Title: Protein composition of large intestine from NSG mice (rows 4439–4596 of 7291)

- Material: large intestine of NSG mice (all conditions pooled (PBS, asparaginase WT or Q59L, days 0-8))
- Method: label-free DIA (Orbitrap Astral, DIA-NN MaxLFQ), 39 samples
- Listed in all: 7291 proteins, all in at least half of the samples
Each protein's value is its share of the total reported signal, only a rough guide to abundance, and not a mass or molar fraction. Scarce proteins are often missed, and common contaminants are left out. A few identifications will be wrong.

{"Rank": 4439, "Gene name": "Tbc1d2b", "Share (ppm)": 21, "Seen in": "37/39"}
{"Rank": 4440, "Gene name": "Cdv3", "Share (ppm)": 21, "Seen in": "39/39"}
{"Rank": 4441, "Gene name": "Ncor1", "Share (ppm)": 21, "Seen in": "39/39"}
{"Rank": 4442, "Gene name": "Iqsec3", "Share (ppm)": 21, "Seen in": "24/39"}
{"Rank": 4443, "Gene name": "Mgat1", "Share (ppm)": 21, "Seen in": "38/39"}
{"Rank": 4444, "Gene name": "Cadps", "Share (ppm)": 21, "Seen in": "39/39"}
{"Rank": 4445, "Gene name": "Tcirg1", "Share (ppm)": 21, "Seen in": "38/39"}
{"Rank": 4446, "Gene name": "Tmem63a", "Share (ppm)": 21, "Seen in": "36/39"}
{"Rank": 4447, "Gene name": "Gemin5", "Share (ppm)": 21, "Seen in": "39/39"}
{"Rank": 4448, "Gene name": "Ptk2b", "Share (ppm)": 21, "Seen in": "39/39"}
{"Rank": 4449, "Gene name": "Ano1", "Share (ppm)": 21, "Seen in": "39/39"}
{"Rank": 4450, "Gene name": "Amot", "Share (ppm)": 21, "Seen in": "35/39"}
{"Rank": 4451, "Gene name": "Ccdc186", "Share (ppm)": 21, "Seen in": "39/39"}
{"Rank": 4452, "Gene name": "Itga9", "Share (ppm)": 21, "Seen in": "39/39"}
{"Rank": 4453, "Gene name": "Tfb1m", "Share (ppm)": 21, "Seen in": "39/39"}
{"Rank": 4454, "Gene name": "Alg3", "Share (ppm)": 21, "Seen in": "39/39"}
{"Rank": 4455, "Gene name": "Angptl2", "Share (ppm)": 21, "Seen in": "37/39"}
{"Rank": 4456, "Gene name": "Trip12", "Share (ppm)": 21, "Seen in": "39/39"}
{"Rank": 4457, "Gene name": "Top3b", "Share (ppm)": 21, "Seen in": "39/39"}
{"Rank": 4458, "Gene name": "Pclo", "Share (ppm)": 21, "Seen in": "38/39"}
{"Rank": 4459, "Gene name": "Lrrc25", "Share (ppm)": 21, "Seen in": "38/39"}
{"Rank": 4460, "Gene name": "Hectd4", "Share (ppm)": 21, "Seen in": "39/39"}
{"Rank": 4461, "Gene name": "Ube2j1", "Share (ppm)": 21, "Seen in": "36/39"}
{"Rank": 4462, "Gene name": "Dcaf11", "Share (ppm)": 21, "Seen in": "34/39"}
{"Rank": 4463, "Gene name": "Tra2a", "Share (ppm)": 21, "Seen in": "38/39"}
{"Rank": 4464, "Gene name": "Amfr", "Share (ppm)": 21, "Seen in": "30/39"}
{"Rank": 4465, "Gene name": "Arf2", "Share (ppm)": 21, "Seen in": "39/39"}
{"Rank": 4466, "Gene name": "Pus10", "Share (ppm)": 21, "Seen in": "39/39"}
{"Rank": 4467, "Gene name": "Gtf2e1", "Share (ppm)": 21, "Seen in": "34/39"}
{"Rank": 4468, "Gene name": "Ccny", "Share (ppm)": 21, "Seen in": "39/39"}
{"Rank": 4469, "Gene name": "Hgh1", "Share (ppm)": 21, "Seen in": "39/39"}
{"Rank": 4470, "Gene name": "Pts", "Share (ppm)": 21, "Seen in": "38/39"}
{"Rank": 4471, "Gene name": "Manba", "Share (ppm)": 21, "Seen in": "36/39"}
{"Rank": 4472, "Gene name": "Elp3", "Share (ppm)": 21, "Seen in": "39/39"}
{"Rank": 4473, "Gene name": "Dctpp1", "Share (ppm)": 21, "Seen in": "38/39"}
{"Rank": 4474, "Gene name": "Clcc1", "Share (ppm)": 21, "Seen in": "39/39"}
{"Rank": 4475, "Gene name": "Cela1", "Share (ppm)": 21, "Seen in": "31/39"}
{"Rank": 4476, "Gene name": "Fitm2", "Share (ppm)": 21, "Seen in": "35/39"}
{"Rank": 4477, "Gene name": "Thumpd3", "Share (ppm)": 21, "Seen in": "38/39"}
{"Rank": 4478, "Gene name": "Nle1", "Share (ppm)": 21, "Seen in": "39/39"}
{"Rank": 4479, "Gene name": "Agap1", "Share (ppm)": 21, "Seen in": "39/39"}
{"Rank": 4480, "Gene name": "Dgka", "Share (ppm)": 21, "Seen in": "38/39"}
{"Rank": 4481, "Gene name": "Dpf2", "Share (ppm)": 21, "Seen in": "37/39"}
{"Rank": 4482, "Gene name": "Rad50", "Share (ppm)": 21, "Seen in": "39/39"}
{"Rank": 4483, "Gene name": "Rrp1", "Share (ppm)": 21, "Seen in": "37/39"}
{"Rank": 4484, "Gene name": "Mtmr6", "Share (ppm)": 21, "Seen in": "38/39"}
{"Rank": 4485, "Gene name": "Pip4k2b", "Share (ppm)": 21, "Seen in": "35/39"}
{"Rank": 4486, "Gene name": "Smug1", "Share (ppm)": 21, "Seen in": "39/39"}
{"Rank": 4487, "Gene name": "Gng11", "Share (ppm)": 21, "Seen in": "20/39"}
{"Rank": 4488, "Gene name": "Lias", "Share (ppm)": 21, "Seen in": "32/39"}
{"Rank": 4489, "Gene name": "Sdc1", "Share (ppm)": 21, "Seen in": "35/39"}
{"Rank": 4490, "Gene name": "Pecr", "Share (ppm)": 20, "Seen in": "39/39"}
{"Rank": 4491, "Gene name": "Tbc1d1", "Share (ppm)": 20, "Seen in": "39/39"}
{"Rank": 4492, "Gene name": "Fndc3a", "Share (ppm)": 20, "Seen in": "39/39"}
{"Rank": 4493, "Gene name": "Aftph", "Share (ppm)": 20, "Seen in": "39/39"}
{"Rank": 4494, "Gene name": "Dmtn", "Share (ppm)": 20, "Seen in": "39/39"}
{"Rank": 4495, "Gene name": "Ggct", "Share (ppm)": 20, "Seen in": "39/39"}
{"Rank": 4496, "Gene name": "Nt5c3b", "Share (ppm)": 20, "Seen in": "37/39"}
{"Rank": 4497, "Gene name": "Ptpra", "Share (ppm)": 20, "Seen in": "39/39"}
{"Rank": 4498, "Gene name": "Edem3", "Share (ppm)": 20, "Seen in": "39/39"}
{"Rank": 4499, "Gene name": "Aldh3b2", "Share (ppm)": 20, "Seen in": "35/39"}
{"Rank": 4500, "Gene name": "Irf6", "Share (ppm)": 20, "Seen in": "39/39"}
{"Rank": 4501, "Gene name": "Ccdc50", "Share (ppm)": 20, "Seen in": "39/39"}
{"Rank": 4502, "Gene name": "Add2", "Share (ppm)": 20, "Seen in": "38/39"}
{"Rank": 4503, "Gene name": "Scg3", "Share (ppm)": 20, "Seen in": "39/39"}
{"Rank": 4504, "Gene name": "Heatr5b", "Share (ppm)": 20, "Seen in": "39/39"}
{"Rank": 4505, "Gene name": "Pak1ip1", "Share (ppm)": 20, "Seen in": "37/39"}
{"Rank": 4506, "Gene name": "Afg2b", "Share (ppm)": 20, "Seen in": "25/39"}
{"Rank": 4507, "Gene name": "Gtf3c1", "Share (ppm)": 20, "Seen in": "39/39"}
{"Rank": 4508, "Gene name": "Oard1", "Share (ppm)": 20, "Seen in": "39/39"}
{"Rank": 4509, "Gene name": "Gstm6", "Share (ppm)": 20, "Seen in": "39/39"}
{"Rank": 4510, "Gene name": "Tars3", "Share (ppm)": 20, "Seen in": "35/39"}
{"Rank": 4511, "Gene name": "P3h1", "Share (ppm)": 20, "Seen in": "39/39"}
{"Rank": 4512, "Gene name": "Ttc1", "Share (ppm)": 20, "Seen in": "34/39"}
{"Rank": 4513, "Gene name": "Uevld", "Share (ppm)": 20, "Seen in": "39/39"}
{"Rank": 4514, "Gene name": "Zmynd8", "Share (ppm)": 20, "Seen in": "39/39"}
{"Rank": 4515, "Gene name": "Trappc10", "Share (ppm)": 20, "Seen in": "38/39"}
{"Rank": 4516, "Gene name": "Kdm3b", "Share (ppm)": 20, "Seen in": "39/39"}
{"Rank": 4517, "Gene name": "D17h6s53e", "Share (ppm)": 20, "Seen in": "38/39"}
{"Rank": 4518, "Gene name": "Gnb5", "Share (ppm)": 20, "Seen in": "30/39"}
{"Rank": 4519, "Gene name": "Phf3", "Share (ppm)": 20, "Seen in": "39/39"}
{"Rank": 4520, "Gene name": "Pde3a", "Share (ppm)": 20, "Seen in": "39/39"}
{"Rank": 4521, "Gene name": "Cyb5r1", "Share (ppm)": 20, "Seen in": "37/39"}
{"Rank": 4522, "Gene name": "Bsn", "Share (ppm)": 20, "Seen in": "39/39"}
{"Rank": 4523, "Gene name": "Eogt", "Share (ppm)": 20, "Seen in": "39/39"}
{"Rank": 4524, "Gene name": "Dnajb6", "Share (ppm)": 20, "Seen in": "39/39"}
{"Rank": 4525, "Gene name": "Smc4", "Share (ppm)": 20, "Seen in": "39/39"}
{"Rank": 4526, "Gene name": "Tbl1xr1", "Share (ppm)": 20, "Seen in": "39/39"}
{"Rank": 4527, "Gene name": "Arhgap22", "Share (ppm)": 20, "Seen in": "28/39"}
{"Rank": 4528, "Gene name": "Parp14", "Share (ppm)": 20, "Seen in": "39/39"}
{"Rank": 4529, "Gene name": "Shank2", "Share (ppm)": 20, "Seen in": "37/39"}
{"Rank": 4530, "Gene name": "Mlxip", "Share (ppm)": 20, "Seen in": "38/39"}
{"Rank": 4531, "Gene name": "Rab34", "Share (ppm)": 20, "Seen in": "33/39"}
{"Rank": 4532, "Gene name": "Wls", "Share (ppm)": 20, "Seen in": "36/39"}
{"Rank": 4533, "Gene name": "Entpd5", "Share (ppm)": 20, "Seen in": "39/39"}
{"Rank": 4534, "Gene name": "Fyb1", "Share (ppm)": 20, "Seen in": "38/39"}
{"Rank": 4535, "Gene name": "Eed", "Share (ppm)": 20, "Seen in": "39/39"}
{"Rank": 4536, "Gene name": "Ube4b", "Share (ppm)": 20, "Seen in": "39/39"}
{"Rank": 4537, "Gene name": "Efcab14", "Share (ppm)": 20, "Seen in": "38/39"}
{"Rank": 4538, "Gene name": "Slc13a2", "Share (ppm)": 20, "Seen in": "38/39"}
{"Rank": 4539, "Gene name": "Abhd1", "Share (ppm)": 20, "Seen in": "39/39"}
{"Rank": 4540, "Gene name": "Rab2b", "Share (ppm)": 20, "Seen in": "33/39"}
{"Rank": 4541, "Gene name": "Mlph", "Share (ppm)": 20, "Seen in": "38/39"}
{"Rank": 4542, "Gene name": "Ppp2r5e", "Share (ppm)": 20, "Seen in": "39/39"}
{"Rank": 4543, "Gene name": "Aamp", "Share (ppm)": 20, "Seen in": "39/39"}
{"Rank": 4544, "Gene name": "Nfyc", "Share (ppm)": 20, "Seen in": "38/39"}
{"Rank": 4545, "Gene name": "Tomm40l", "Share (ppm)": 20, "Seen in": "37/39"}
{"Rank": 4546, "Gene name": "Dcaf13", "Share (ppm)": 20, "Seen in": "38/39"}
{"Rank": 4547, "Gene name": "Slfn9", "Share (ppm)": 20, "Seen in": "37/39"}
{"Rank": 4548, "Gene name": "Atrx", "Share (ppm)": 20, "Seen in": "39/39"}
{"Rank": 4549, "Gene name": "Washc4", "Share (ppm)": 20, "Seen in": "38/39"}
{"Rank": 4550, "Gene name": "Lama3", "Share (ppm)": 20, "Seen in": "34/39"}
{"Rank": 4551, "Gene name": "Ints1", "Share (ppm)": 20, "Seen in": "39/39"}
{"Rank": 4552, "Gene name": "Synrg", "Share (ppm)": 20, "Seen in": "39/39"}
{"Rank": 4553, "Gene name": "Ncbp3", "Share (ppm)": 20, "Seen in": "39/39"}
{"Rank": 4554, "Gene name": "Cplx1", "Share (ppm)": 20, "Seen in": "38/39"}
{"Rank": 4555, "Gene name": "Renbp", "Share (ppm)": 20, "Seen in": "39/39"}
{"Rank": 4556, "Gene name": "Dhx16", "Share (ppm)": 20, "Seen in": "39/39"}
{"Rank": 4557, "Gene name": "Papln", "Share (ppm)": 20, "Seen in": "39/39"}
{"Rank": 4558, "Gene name": "Fgd4", "Share (ppm)": 20, "Seen in": "39/39"}
{"Rank": 4559, "Gene name": "Ubqln4", "Share (ppm)": 20, "Seen in": "39/39"}
{"Rank": 4560, "Gene name": "Tent5a", "Share (ppm)": 20, "Seen in": "30/39"}
{"Rank": 4561, "Gene name": "S100a13", "Share (ppm)": 20, "Seen in": "39/39"}
{"Rank": 4562, "Gene name": "Avl9", "Share (ppm)": 20, "Seen in": "39/39"}
{"Rank": 4563, "Gene name": "Ubr7", "Share (ppm)": 20, "Seen in": "37/39"}
{"Rank": 4564, "Gene name": "Taok1", "Share (ppm)": 20, "Seen in": "39/39"}
{"Rank": 4565, "Gene name": "Lpgat1", "Share (ppm)": 20, "Seen in": "39/39"}
{"Rank": 4566, "Gene name": "Nrf1", "Share (ppm)": 20, "Seen in": "33/39"}
{"Rank": 4567, "Gene name": "Sumf2", "Share (ppm)": 20, "Seen in": "38/39"}
{"Rank": 4568, "Gene name": "Cbx4", "Share (ppm)": 20, "Seen in": "22/39"}
{"Rank": 4569, "Gene name": "Adat3", "Share (ppm)": 20, "Seen in": "37/39"}
{"Rank": 4570, "Gene name": "Khdrbs3", "Share (ppm)": 20, "Seen in": "37/39"}
{"Rank": 4571, "Gene name": "Ivns1abp", "Share (ppm)": 20, "Seen in": "36/39"}
{"Rank": 4572, "Gene name": "Prkci", "Share (ppm)": 20, "Seen in": "39/39"}
{"Rank": 4573, "Gene name": "Qpctl", "Share (ppm)": 20, "Seen in": "39/39"}
{"Rank": 4574, "Gene name": "Traf7", "Share (ppm)": 20, "Seen in": "38/39"}
{"Rank": 4575, "Gene name": "Hgfac", "Share (ppm)": 20, "Seen in": "37/39"}
{"Rank": 4576, "Gene name": "Bltp1", "Share (ppm)": 20, "Seen in": "35/39"}
{"Rank": 4577, "Gene name": "Szrd1", "Share (ppm)": 20, "Seen in": "39/39"}
{"Rank": 4578, "Gene name": "Tubgcp3", "Share (ppm)": 20, "Seen in": "36/39"}
{"Rank": 4579, "Gene name": "Trim36", "Share (ppm)": 20, "Seen in": "39/39"}
{"Rank": 4580, "Gene name": "Dffa", "Share (ppm)": 20, "Seen in": "34/39"}
{"Rank": 4581, "Gene name": "Slc30a5", "Share (ppm)": 20, "Seen in": "39/39"}
{"Rank": 4582, "Gene name": "Rbck1", "Share (ppm)": 20, "Seen in": "38/39"}
{"Rank": 4583, "Gene name": "Cd5l", "Share (ppm)": 20, "Seen in": "28/39"}
{"Rank": 4584, "Gene name": "Dlg2", "Share (ppm)": 20, "Seen in": "36/39"}
{"Rank": 4585, "Gene name": "Cdc42ep5", "Share (ppm)": 20, "Seen in": "20/39"}
{"Rank": 4586, "Gene name": "Gas7", "Share (ppm)": 20, "Seen in": "38/39"}
{"Rank": 4587, "Gene name": "Ctdsp1", "Share (ppm)": 20, "Seen in": "39/39"}
{"Rank": 4588, "Gene name": "Pigo", "Share (ppm)": 20, "Seen in": "39/39"}
{"Rank": 4589, "Gene name": "Serpind1", "Share (ppm)": 20, "Seen in": "30/39"}
{"Rank": 4590, "Gene name": "C2cd2l", "Share (ppm)": 20, "Seen in": "39/39"}
{"Rank": 4591, "Gene name": "Tmem67", "Share (ppm)": 20, "Seen in": "23/39"}
{"Rank": 4592, "Gene name": "Derpc", "Share (ppm)": 20, "Seen in": "39/39"}
{"Rank": 4593, "Gene name": "Gtf2f2", "Share (ppm)": 20, "Seen in": "39/39"}
{"Rank": 4594, "Gene name": "Ceacam20", "Share (ppm)": 20, "Seen in": "39/39"}
{"Rank": 4595, "Gene name": "Rnf31", "Share (ppm)": 20, "Seen in": "39/39"}
{"Rank": 4596, "Gene name": "Clasp1", "Share (ppm)": 20, "Seen in": "39/39"}